# Equus caballus SENP8, SUMO/sentrin specific peptidase family member 8

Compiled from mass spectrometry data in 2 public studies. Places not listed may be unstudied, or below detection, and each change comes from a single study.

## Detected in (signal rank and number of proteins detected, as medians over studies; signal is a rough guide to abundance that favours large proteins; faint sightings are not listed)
  left ventricle: no. 1500 of 4500 (1 study)
  right ventricle: no. 1800 of 4600 (1 study)
  right atrium: no. 1900 of 4800 (1 study)
  left atrium: no. 2100 of 3800 (2 studies, 2000 to 2100)